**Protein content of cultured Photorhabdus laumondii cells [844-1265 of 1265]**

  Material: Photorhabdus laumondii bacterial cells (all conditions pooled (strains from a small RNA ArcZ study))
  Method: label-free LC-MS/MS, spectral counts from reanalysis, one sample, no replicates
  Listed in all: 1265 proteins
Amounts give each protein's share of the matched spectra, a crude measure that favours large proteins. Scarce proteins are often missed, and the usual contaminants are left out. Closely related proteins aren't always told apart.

Rank,Symbol,Description,Amount (%)
844,GPY51_14625,UPF0482 protein GPY51_14625,0.021
845,GPY51_01375,t-SNARE coiled-coil homology domain-containing protein,0.021
846,mltA,Membrane-bound lytic murein transglycosylase A,0.021
847,dut,Deoxyuridine 5'-triphosphate nucleotidohydrolase,0.021
848,recR,Recombination protein RecR,0.021
849,htpX,Protease HtpX,0.021
850,GPY51_05535,DUF1778 domain-containing protein,0.021
851,GPY51_16180,Bacteriocin immunity protein,0.021
852,speE,Polyamine aminopropyltransferase,0.021
853,icrp,Insecticidal crystal-related protein,0.021
854,lsrG,"(4S)-4-hydroxy-5-phosphonooxypentane-2,3-dione isomerase",0.021
855,aroQ,3-dehydroquinate dehydratase,0.021
856,GPY51_24500,Helix-turn-helix domain-containing protein,0.021
857,GPY51_07935,Uncharacterized protein,0.021
858,rsfS,Ribosomal silencing factor RsfS,0.021
859,tagH,Type VI secretion system-associated FHA domain protein TagH,0.021
860,GPY51_11855,ATP-binding cassette domain-containing protein,0.021
861,bioD,ATP-dependent dethiobiotin synthetase BioD,0.021
862,GPY51_04770,Polymer-forming cytoskeletal protein,0.021
863,GPY51_04850,SMEK domain-containing protein,0.021
864,GPY51_04545,PTS ascorbate transporter subunit IIB,0.021
865,hisB,Histidine biosynthesis bifunctional protein HisB,0.021
866,cmoB,tRNA U34 carboxymethyltransferase,0.021
867,nfo,Probable endonuclease 4,0.021
868,GPY51_15090,Esterase,0.021
869,GPY51_01330,Amino acid carrier protein,0.021
870,sstT,Serine/threonine transporter SstT,0.021
871,mutL,DNA mismatch repair protein MutL,0.021
872,dnaX,DNA polymerase III subunit gamma/tau,0.021
873,rffA,"dTDP-4-amino-4,6-dideoxygalactose transaminase",0.021
874,livF,High-affinity branched-chain amino acid transport ATP-binding protein,0.021
875,GPY51_03960,NAD(P)H-binding protein,0.021
876,rlpA,Endolytic peptidoglycan transglycosylase RlpA,0.021
877,speB,Agmatinase,0.021
878,panB,3-methyl-2-oxobutanoate hydroxymethyltransferase,0.021
879,GPY51_18235,Uncharacterized protein,0.021
880,GPY51_24375,Uncharacterized protein,0.021
881,ubiG,Ubiquinone biosynthesis O-methyltransferase,0.021
882,GPY51_22300,Methyltransferase domain-containing protein,0.021
883,iclR,Glyoxylate bypass operon transcriptional repressor IclR,0.021
884,mutM,Formamidopyrimidine-DNA glycosylase,0.021
885,GPY51_06395,Phage protein,0.021
886,GPY51_01615,Amino acid permease,0.021
887,pssA,CDP-diacylglycerol--serine O-phosphatidyltransferase,0.021
888,GPY51_04705,PAS domain-containing protein,0.021
889,yceD,Large ribosomal RNA subunit accumulation protein YceD,0.021
890,macB,Macrolide ABC transporter ATP-binding protein/permease MacB,0.021
891,GPY51_06860,Flavodoxin/ferredoxin--NADP reductase,0.021
892,thiL,Thiamine-monophosphate kinase,0.021
893,GPY51_00945,Oligopeptidase B,0.021
894,hisG,ATP phosphoribosyltransferase,0.021
895,GPY51_01500,Metal-dependent hydrolase,0.021
896,pyrI,Aspartate carbamoyltransferase regulatory chain,0.021
897,GPY51_10265,Cell division ATP-binding protein FtsE,0.021
898,GPY51_08490,Cyclase family protein,0.021
899,GPY51_10615,Cobalt-precorrin-6A reductase,0.021
900,GPY51_11865,Glutamate/aspartate import permease protein GltJ,0.021
901,queF,NADPH-dependent 7-cyano-7-deazaguanine reductase,0.021
902,msrA,Peptide methionine sulfoxide reductase MsrA,0.021
903,GPY51_22200,FAD-dependent oxidoreductase,0.021
904,GPY51_02070,Leucyl aminopeptidase,0.021
905,GPY51_24300,DUF6973 domain-containing protein,0.021
906,GPY51_20865,IS4-like element ISPlu9 family transposase,0.021
907,hxpB,Hexitol phosphatase HxpB,0.021
908,vgrG,Type VI secretion system tip protein VgrG,0.021
909,GPY51_04715,PAS domain-containing protein,0.021
910,fadI,3-ketoacyl-CoA thiolase,0.021
911,GPY51_23850,Molybdopterin adenylyltransferase,0.021
912,GPY51_20445,TIGR01777 family protein,0.021
913,pdxB,Erythronate-4-phosphate dehydrogenase,0.021
914,fadJ,Fatty acid oxidation complex subunit alpha,0.021
915,msbA,Lipid A ABC transporter ATP-binding protein/permease MsbA,0.021
916,GPY51_03630,TetR/AcrR family transcriptional regulator,0.021
917,queD,"6-carboxy-5,6,7,8-tetrahydropterin synthase",0.018
918,hpaC,4-hydroxyphenylacetate 3-monooxygenase reductase component,0.018
919,yobA,Copper resistance protein C,0.018
920,GPY51_12190,Uncharacterized protein,0.018
921,gmhB,"D,D-heptose 1,7-bisphosphate phosphatase",0.018
922,GPY51_16170,Pyocin immunity protein,0.018
923,GPY51_19790,BON domain-containing protein,0.018
924,orn,Oligoribonuclease,0.018
925,erpA,Iron-sulfur cluster insertion protein ErpA,0.018
926,GPY51_15730,Bacteriocin immunity protein,0.018
927,GPY51_05450,UPF0434 protein GPY51_05450,0.018
928,GPY51_08395,Uncharacterized protein,0.018
929,GPY51_08595,Fimbrial protein,0.018
930,iscX,Protein IscX,0.018
931,GPY51_23445,CBM-cenC domain-containing protein,0.018
932,GPY51_04080,Cupin domain-containing protein,0.018
933,yhbY,Ribosome assembly RNA-binding protein YhbY,0.018
934,fkpB,Peptidyl-prolyl cis-trans isomerase,0.018
935,GPY51_00505,HAAAP family serine/threonine permease,0.018
936,GPY51_01725,UPF0352 protein GPY51_01725,0.018
937,matP,Macrodomain Ter protein,0.018
938,metC,Cystathionine beta-lyase,0.018
939,GPY51_14025,Acyl-coenzyme A dehydrogenase,0.018
940,slyX,Protein SlyX,0.018
941,nuoA,NADH-quinone oxidoreductase subunit A,0.018
942,msrB,Peptide methionine sulfoxide reductase MsrB,0.018
943,tolQ,Tol-Pal system protein TolQ,0.018
944,GPY51_01740,Tail fiber assembly protein,0.018
945,lolC,Lipoprotein-releasing ABC transporter permease subunit LolC,0.018
946,pyrF,Orotidine 5'-phosphate decarboxylase,0.018
947,treB,PTS trehalose transporter subunit IIBC,0.018
948,thrB,Homoserine kinase,0.018
949,GPY51_16555,PLL-like beta propeller domain-containing protein,0.018
950,GPY51_23070,DUF1778 domain-containing protein,0.018
951,ptsN,Nitrogen regulatory protein,0.018
952,GPY51_13920,DUF469 family protein,0.018
953,GPY51_20185,Antitoxin,0.018
954,GPY51_23135,S-(hydroxymethyl)glutathione dehydrogenase,0.018
955,fdx,2Fe-2S ferredoxin,0.018
956,lptA,Lipopolysaccharide export system protein LptA,0.018
957,tsaD,tRNA N6-adenosine threonylcarbamoyltransferase,0.018
958,GPY51_08465,Lipoprotein,0.018
959,murC,UDP-N-acetylmuramate--L-alanine ligase,0.018
960,GPY51_05020,HD domain-containing protein,0.018
961,GPY51_02360,LysR family transcriptional regulator,0.018
962,GPY51_00695,SDR family oxidoreductase,0.018
963,phoP,Two-component system response regulator PhoP,0.018
964,lsrB,Autoinducer 2-binding protein LsrB,0.018
965,nfi,Endonuclease V,0.018
966,GPY51_13705,AMP-binding protein,0.018
967,GPY51_09625,Uncharacterized protein,0.018
968,GPY51_09135,LysR family transcriptional regulator,0.018
969,purR,HTH-type transcriptional repressor PurR,0.018
970,exbB,Biopolymer transport protein ExbB,0.018
971,GPY51_13295,HlyD family efflux transporter periplasmic adaptor subunit,0.018
972,GPY51_01930,TonB-dependent hemoglobin/transferrin/lactoferrin family receptor,0.018
973,gpmB,Probable phosphoglycerate mutase GpmB,0.018
974,GPY51_09405,Type II toxin-antitoxin system RelB/DinJ family antitoxin,0.018
975,GPY51_09675,1-acyl-sn-glycerol-3-phosphate acyltransferase,0.018
976,GPY51_18930,Glycerate kinase,0.018
977,rhlB,ATP-dependent RNA helicase RhlB,0.018
978,GPY51_18460,Succinate dehydrogenase iron-sulfur subunit,0.018
979,GPY51_12230,Phosphoribulokinase,0.018
980,cmoA,Carboxy-S-adenosyl-L-methionine synthase,0.018
981,GPY51_12465,DUF2282 domain-containing protein,0.018
982,GPY51_13130,Helix-turn-helix domain-containing protein,0.018
983,rlmE,Ribosomal RNA large subunit methyltransferase E,0.018
984,pstS,Phosphate-binding protein PstS,0.018
985,parE,DNA topoisomerase 4 subunit B,0.018
986,GPY51_01200,ATP-grasp domain-containing protein,0.018
987,GPY51_13950,dITP/XTP pyrophosphatase,0.018
988,murG,UDP-N-acetylglucosamine--N-acetylmuramyl-(pentapeptide) pyrophosphoryl-undecaprenol N-acetylglucosamine transferase,0.018
989,GPY51_06410,2-hydroxyacid dehydrogenase,0.018
990,GPY51_00250,endopeptidase La,0.018
991,plsX,Phosphate acyltransferase,0.018
992,murF,UDP-N-acetylmuramoyl-tripeptide--D-alanyl-D-alanine ligase,0.018
993,GPY51_01270,tRNA 5-hydroxyuridine modification protein YegQ,0.018
994,GPY51_01620,Ligand-gated channel protein,0.018
995,GPY51_13250,Pyocin immunity protein,0.018
996,thiD,hydroxymethylpyrimidine kinase,0.018
997,pepT,Peptidase T,0.018
998,GPY51_01475,FAD-dependent oxidoreductase,0.018
999,GPY51_13070,Toxin VasX N-terminal region domain-containing protein,0.018
1000,GPY51_07800,Antitoxin,0.018
1001,uvrB,UvrABC system protein B,0.018
1002,GPY51_10590,Cobalt-precorrin-7 (C(5))-methyltransferase,0.018
1003,dnaE,DNA polymerase III subunit alpha,0.018
1004,pqiB,Intermembrane transport protein PqiB,0.018
1005,sbcB,Exodeoxyribonuclease I,0.018
1006,rph,Ribonuclease PH,0.018
1007,trhO,tRNA uridine(34) hydroxylase,0.018
1008,mlaA,Phospholipid-binding lipoprotein MlaA,0.018
1009,GPY51_14240,DctP family TRAP transporter solute-binding subunit,0.018
1010,GPY51_22460,AbiEi antitoxin C-terminal domain-containing protein,0.018
1011,GPY51_20795,Cysteine synthase B,0.018
1012,GPY51_04585,Tyrosine-type recombinase/integrase,0.018
1013,metN,Methionine ABC transporter ATP-binding protein MetN,0.018
1014,gltB,Glutamate synthase,0.018
1015,tusC,Protein TusC,0.014
1016,GPY51_20180,Toxin CcdB,0.014
1017,GPY51_13670,DUF3277 family protein,0.014
1018,GPY51_14655,MBL fold metallo-hydrolase,0.014
1019,bolA,DNA-binding transcriptional regulator BolA,0.014
1020,rraB,Regulator of ribonuclease activity B,0.014
1021,eda,2-dehydro-3-deoxy-phosphogluconate aldolase,0.014
1022,GPY51_13955,YggT family protein,0.014
1023,bssS,Biofilm formation regulator BssS,0.014
1024,rsmA,Ribosomal RNA small subunit methyltransferase A,0.014
1025,dnaQ,DNA polymerase III subunit epsilon,0.014
1026,GPY51_11330,Uncharacterized ABC transporter ATP-binding protein YbbA,0.014
1027,nuoH,NADH-quinone oxidoreductase subunit H,0.014
1028,GPY51_01205,RidA family protein,0.014
1029,GPY51_06535,Type II toxin-antitoxin system RelE/ParE family toxin,0.014
1030,nlpE,Envelope stress response activation lipoprotein NlpE,0.014
1031,GPY51_07740,Carbon starvation protein A,0.014
1032,ureA,Urease subunit gamma,0.014
1033,cyaY,Iron-sulfur cluster assembly protein CyaY,0.014
1034,GPY51_20470,Amino acid adenylation domain-containing protein,0.014
1035,argA,Amino-acid acetyltransferase,0.014
1036,GPY51_12575,Heme-binding protein,0.014
1037,GPY51_20505,DNA polymerase III subunit theta,0.014
1038,GPY51_20535,GAF domain-containing protein,0.014
1039,GPY51_07805,Cell filamentation protein Fic,0.014
1040,GPY51_17520,Type VI secretion system baseplate subunit TssF,0.014
1041,proC,Pyrroline-5-carboxylate reductase,0.014
1042,zur,Zinc uptake transcriptional repressor Zur,0.014
1043,GPY51_20730,Enhanced serine sensitivity protein SseB,0.014
1044,GPY51_19810,Photopexin B,0.014
1045,trmB,tRNA (guanine-N(7)-)-methyltransferase,0.014
1046,GPY51_20475,L-serine dehydratase,0.014
1047,tatB,Sec-independent protein translocase protein TatB,0.014
1048,GPY51_16355,Threonylcarbamoyl-AMP synthase,0.014
1049,GPY51_15930,Deacetylase,0.014
1050,GPY51_15640,Uncharacterized protein,0.014
1051,yraP,Divisome-associated lipoprotein YraP,0.014
1052,GPY51_08050,Dipeptide ABC transporter ATP-binding protein,0.014
1053,folC,Dihydrofolate synthase/folylpolyglutamate synthase,0.014
1054,GPY51_11340,LLM class flavin-dependent oxidoreductase,0.014
1055,GPY51_07960,Stability determinant domain-containing protein,0.014
1056,GPY51_01600,Helix-turn-helix domain-containing protein,0.014
1057,menB,"1,4-dihydroxy-2-naphthoyl-CoA synthase",0.014
1058,GPY51_10610,Precorrin-3B C(17)-methyltransferase,0.014
1059,yigB,5-amino-6-(5-phospho-D-ribitylamino)uracil phosphatase YigB,0.014
1060,dxs,1-deoxy-D-xylulose-5-phosphate synthase,0.014
1061,GPY51_10410,AAA family ATPase,0.014
1062,GPY51_07095,Glycosyl transferase family 1 domain-containing protein,0.014
1063,ureG,Urease accessory protein UreG,0.014
1064,GPY51_14005,MBL fold metallo-hydrolase,0.014
1065,cdd,Cytidine deaminase,0.014
1066,leuD,3-isopropylmalate dehydratase small subunit,0.014
1067,murD,UDP-N-acetylmuramoylalanine--D-glutamate ligase,0.014
1068,ispC,1-deoxy-D-xylulose 5-phosphate reductoisomerase,0.014
1069,GPY51_07700,site-specific DNA-methyltransferase (adenine-specific),0.014
1070,GPY51_02580,Aminoglycoside adenylyltransferase,0.014
1071,ubiE,Ubiquinone/menaquinone biosynthesis C-methyltransferase UbiE,0.014
1072,GPY51_14390,Helix-turn-helix domain-containing protein,0.014
1073,queA,S-adenosylmethionine:tRNA ribosyltransferase-isomerase,0.014
1074,dnaG,DNA primase,0.014
1075,GPY51_18095,Phage tail sheath family protein,0.014
1076,feoB,Ferrous iron transport protein B,0.014
1077,GPY51_13930,DUF2884 family protein,0.014
1078,GPY51_13980,UPF0301 protein GPY51_13980,0.014
1079,GPY51_21130,AMP-binding protein,0.014
1080,GPY51_06880,Sulfate ABC transporter substrate-binding protein,0.014
1081,rlmM,Ribosomal RNA large subunit methyltransferase M,0.014
1082,GPY51_21845,Ribonuclease G,0.014
1083,rsmE,Ribosomal RNA small subunit methyltransferase E,0.014
1084,dnaB,Replicative DNA helicase,0.014
1085,GPY51_14615,Calcineurin-like phosphoesterase domain-containing protein,0.014
1086,GPY51_16745,Methyltransferase,0.014
1087,GPY51_24140,SMI1/KNR4 family protein,0.014
1088,GPY51_10440,Helicase,0.014
1089,GPY51_09560,Ribonuclease,0.014
1090,GPY51_00385,Replication-associated recombination protein A,0.014
1091,ruvA,Holliday junction branch migration complex subunit RuvA,0.014
1092,GPY51_03050,Neutral metalloproteinase,0.014
1093,lolE,Lipoprotein-releasing ABC transporter permease subunit LolE,0.014
1094,ansA,L-asparaginase 1,0.014
1095,iolE,Myo-inosose-2 dehydratase,0.014
1096,GPY51_04680,PAS domain-containing protein,0.014
1097,GPY51_13230,Pyocin immunity protein,0.014
1098,oppD,Oligopeptide ABC transporter ATP-binding protein OppD,0.014
1099,rpoS,RNA polymerase sigma factor RpoS,0.014
1100,GPY51_00395,DNA translocase FtsK,0.014
1101,GPY51_00745,Alpha/beta fold hydrolase,0.014
1102,cysM,Cysteine synthase,0.014
1103,bioB,Biotin synthase,0.014
1104,GPY51_03395,Methyltransferase domain-containing protein,0.014
1105,GPY51_03195,Uncharacterized protein,0.014
1106,GPY51_20350,Tripartite tricarboxylate transporter substrate binding protein,0.014
1107,GPY51_17200,Type II toxin-antitoxin system HicB family antitoxin,0.014
1108,dnaN,Beta sliding clamp,0.014
1109,GPY51_13700,DUF2000 family protein,0.014
1110,GPY51_21870,Acryloyl-CoA reductase,0.014
1111,GPY51_07130,Dehydrogenase,0.014
1112,mutT,8-oxo-dGTP diphosphatase,0.014
1113,flgM,Negative regulator of flagellin synthesis,0.014
1114,ubiB,Probable protein kinase UbiB,0.011
1115,GPY51_04655,PAS domain-containing protein,0.011
1116,GPY51_04690,PAS domain-containing protein,0.011
1117,GPY51_22680,Hypoxanthine phosphoribosyltransferase,0.011
1118,GPY51_00340,Porin,0.011
1119,GPY51_23770,YciK family oxidoreductase,0.011
1120,GPY51_23065,GNAT family N-acetyltransferase,0.011
1121,GPY51_19355,DNA-packaging protein,0.011
1122,gntR,Gluconate operon transcriptional repressor GntR,0.011
1123,GPY51_21105,DUF4276 family protein,0.011
1124,cheZ,Protein phosphatase CheZ,0.011
1125,GPY51_24150,Helix-turn-helix domain-containing protein,0.011
1126,dcd,dCTP deaminase,0.011
1127,GPY51_00600,Uncharacterized protein,0.011
1128,pepP,Xaa-Pro aminopeptidase,0.011
1129,GPY51_06540,CopG family transcriptional regulator,0.011
1130,GPY51_18755,Virulence factor Evf domain-containing protein,0.011
1131,GPY51_20225,Antitoxin of toxin-antitoxin stability system,0.011
1132,GPY51_21365,Uncharacterized protein,0.011
1133,GPY51_12850,YqcC family protein,0.011
1134,cheW,Chemotaxis protein CheW,0.011
1135,GPY51_15950,3-deoxy-D-manno-octulosonic acid transferase,0.011
1136,exbD,Biopolymer transport protein ExbD,0.011
1137,nsrR,HTH-type transcriptional repressor NsrR,0.011
1138,GPY51_17160,UPF0125 protein GPY51_17160,0.011
1139,GPY51_17375,NAD-dependent epimerase/dehydratase family protein,0.011
1140,GPY51_13160,Uncharacterized protein,0.011
1141,dsbD,Thiol:disulfide interchange protein DsbD,0.011
1142,GPY51_19230,Type II toxin-antitoxin system RelE/ParE family toxin,0.011
1143,GPY51_20325,YfcL family protein,0.011
1144,hscB,Co-chaperone protein HscB,0.011
1145,GPY51_24170,Helix-turn-helix domain-containing protein,0.011
1146,GPY51_20190,Phenazine antibiotic resistance protein,0.011
1147,GPY51_20765,Phosphohydrolase,0.011
1148,cobO,Corrinoid adenosyltransferase,0.011
1149,GPY51_17595,LysR family transcriptional regulator,0.011
1150,GPY51_05035,MFS transporter,0.011
1151,GPY51_04060,Antitoxin,0.011
1152,GPY51_00520,Uncharacterized protein,0.011
1153,ubiK,Ubiquinone biosynthesis accessory factor UbiK,0.011
1154,uspE,Universal stress protein E,0.011
1155,speD,S-adenosylmethionine decarboxylase proenzyme,0.011
1156,GPY51_02375,Uncharacterized protein,0.011
1157,sdhD,Succinate dehydrogenase hydrophobic membrane anchor subunit,0.011
1158,rep,ATP-dependent DNA helicase Rep,0.011
1159,GPY51_10775,DUF4431 domain-containing protein,0.011
1160,dtpB,Dipeptide and tripeptide permease B,0.011
1161,GPY51_05595,Amidohydrolase,0.011
1162,GPY51_06465,Post-segregation antitoxin CcdA,0.011
1163,GPY51_13245,Pyocin immunity protein,0.011
1164,GPY51_13845,Porin,0.011
1165,argE,Acetylornithine deacetylase,0.011
1166,rsmJ,Ribosomal RNA small subunit methyltransferase J,0.011
1167,metI,D-methionine transport system permease protein MetI,0.011
1168,coaE,Dephospho-CoA kinase,0.011
1169,GPY51_17570,Antitoxin,0.011
1170,GPY51_17240,Alpha-hemolysin translocation ATP-binding protein HlyB,0.011
1171,GPY51_17290,Phage tail sheath family protein,0.011
1172,GPY51_11420,Type II toxin-antitoxin system RelE/ParE family toxin,0.011
1173,rluB,Pseudouridine synthase,0.011
1174,GPY51_05600,Amidohydrolase,0.011
1175,bioH,Pimeloyl-[acyl-carrier protein] methyl ester esterase,0.011
1176,GPY51_09790,Medium/long-chain acyl-CoA thioesterase YigI,0.011
1177,lpxM,Lipid A biosynthesis acyltransferase,0.011
1178,rcsB,Transcriptional regulatory protein RcsB,0.011
1179,minC,Probable septum site-determining protein MinC,0.011
1180,tsaB,tRNA threonylcarbamoyladenosine biosynthesis protein TsaB,0.011
1181,metB,Cystathionine gamma-synthase,0.011
1182,ampE,Beta-lactamase regulator AmpE,0.011
1183,yihX,Glucose-1-phosphatase,0.011
1184,GPY51_15495,Nucleotidyltransferase,0.011
1185,spoT,"guanosine-3',5'-bis(diphosphate) 3'-diphosphatase",0.011
1186,GPY51_07560,UPF0231 protein GPY51_07560,0.011
1187,nlpI,Lipoprotein NlpI,0.011
1188,pyrE,Orotate phosphoribosyltransferase,0.011
1189,GPY51_00820,Transcriptional regulator,0.011
1190,moaC,Cyclic pyranopterin monophosphate synthase,0.011
1191,ispF,"2-C-methyl-D-erythritol 2,4-cyclodiphosphate synthase",0.011
1192,GPY51_08185,Universal stress protein,0.011
1193,GPY51_03120,PAS domain-containing protein,0.011
1194,GPY51_09335,"Ribbon-helix-helix protein, CopG family",0.011
1195,GPY51_08870,Enterotoxin,0.011
1196,glnD,Bifunctional uridylyltransferase/uridylyl-removing enzyme,0.011
1197,putP,Sodium/proline symporter,0.011
1198,miaA,tRNA dimethylallyltransferase,0.011
1199,gloB,Hydroxyacylglutathione hydrolase,0.011
1200,GPY51_00750,Dihydrodipicolinate synthase family protein,0.011
1201,rsuA,Pseudouridine synthase,0.011
1202,GPY51_03385,Toxin,0.011
1203,rsxG,Ion-translocating oxidoreductase complex subunit G,0.011
1204,GPY51_04290,Helix-turn-helix domain-containing protein,0.011
1205,GPY51_06385,Fumarylacetoacetate hydrolase family protein,0.011
1206,csy1,Type I-F CRISPR-associated protein Csy1,0.011
1207,cutC,PF03932 family protein CutC,0.011
1208,GPY51_00830,ATP-binding cassette domain-containing protein,0.011
1209,hisF,Imidazole glycerol phosphate synthase subunit HisF,0.011
1210,gmk,Guanylate kinase,0.011
1211,GPY51_02690,Uncharacterized protein,0.011
1212,corA,Magnesium transport protein CorA,0.011
1213,ftsP,Cell division protein FtsP,0.011
1214,rluC,Pseudouridine synthase,0.011
1215,GPY51_11335,FtsX-like permease family protein,0.011
1216,GPY51_10435,DNA 3'-5' helicase,0.011
1217,tmk,Thymidylate kinase,0.011
1218,srkA,Stress response kinase A,0.011
1219,mlaF,Intermembrane phospholipid transport system ATP-binding protein MlaF,0.011
1220,GPY51_17925,Protein-tyrosine-phosphatase,0.011
1221,GPY51_16365,chitinase,0.011
1222,GPY51_14715,Antitoxin ParD,0.011
1223,malT,HTH-type transcriptional regulator MalT,0.011
1224,xseB,Exodeoxyribonuclease 7 small subunit,0.011
1225,GPY51_21110,AAA family ATPase,0.011
1226,GPY51_24285,IS66-like element ISPlu20 family transposase,0.011
1227,cheY,Chemotaxis protein CheY,0.011
1228,GPY51_10625,Cobalt-factor II C(20)-methyltransferase,0.011
1229,GPY51_22205,Photopexin B,0.011
1230,GPY51_22695,Carbonic anhydrase,0.011
1231,wzzE,ECA polysaccharide chain length modulation protein,0.011
1232,cysC,Adenylyl-sulfate kinase,0.011
1233,cobQ,Cobyric acid synthase,0.011
1234,gsk,Guanosine-inosine kinase,0.011
1235,GPY51_17735,Phosphoserine phosphatase,0.011
1236,GPY51_18090,Phage tail protein,0.011
1237,GPY51_13965,Pyridoxal phosphate homeostasis protein,0.011
1238,GPY51_21825,Ribonuclease,0.011
1239,astE,Succinylglutamate desuccinylase,0.011
1240,GPY51_13595,Glycosyltransferase,0.011
1241,GPY51_19835,Calcium-mediated lectin domain-containing protein,0.011
1242,rlmA,23S rRNA (Guanine(745)-N(1))-methyltransferase,0.011
1243,GPY51_08795,DUF3396 domain-containing protein,0.011
1244,GPY51_02470,Pyridoxal phosphatase,0.011
1245,GPY51_08730,Extracellular solute-binding protein,0.011
1246,ubiF,"2-octaprenyl-3-methyl-6-methoxy-1,4-benzoquinol hydroxylase",0.011
1247,pcp,Pyrrolidone-carboxylate peptidase,0.011
1248,GPY51_10075,Acetolactate synthase,0.011
1249,GPY51_04525,SnoaL-like domain-containing protein,0.011
1250,cobA,Siroheme synthase,0.011
1251,GPY51_05530,GNAT family N-acetyltransferase,0.011
1252,GPY51_16890,Phage tail assembly protein,0.011
1253,GPY51_11935,ROK family protein,0.011
1254,GPY51_11450,Thiamine-binding periplasmic protein,0.011
1255,GPY51_20595,Zinc ABC transporter solute-binding protein,0.011
1256,GPY51_20590,Manganese/iron ABC transporter ATP-binding protein,0.011
1257,GPY51_12700,Tetratricopeptide repeat protein,0.011
1258,tsaC,Threonylcarbamoyl-AMP synthase,0.011
1259,GPY51_07140,NTP transferase domain-containing protein,0.011
1260,mukE,Chromosome partition protein MukE,0.011
1261,GPY51_21850,dTTP/UTP pyrophosphatase,0.011
1262,stlD,Beta-ketosynthase StlD,0.011
1263,GPY51_15475,DUF2491 family protein,0.011
1264,GPY51_07310,Serine hydrolase family protein,0.011
1265,S4WDM6,Photorhabdus clumping factor E,0.011